FKBP3 (Peptidylprolyl isomerase), Gallus gallus

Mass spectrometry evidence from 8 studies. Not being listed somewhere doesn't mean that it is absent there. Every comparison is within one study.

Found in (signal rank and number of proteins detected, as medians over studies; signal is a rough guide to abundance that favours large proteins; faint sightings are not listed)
- liver	#310 of 5300 (1 study)
- chondrogenic micromass culture	#680 of 5900 (1 study)
- DT40 cells	#660 of 4100 (1 study)
- embryonic fibroblasts	#500 of 2300 (1 study)
- bursa of Fabricius (Gallus gallus with Reticuloendotheliosis virus)	#860 of 5600 (1 study)
- brain	#910 of 6300 (1 study)
- midbrain	#930 of 5800 (1 study)

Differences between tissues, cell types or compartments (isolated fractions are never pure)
- migrasomes (collagen) vs cell body — Gallus gallus embryo cells — 1.4-fold lower (n=3)
- migrasomes (trypsin) vs cell body — Gallus gallus embryo cells — 1.6-fold lower (n=2)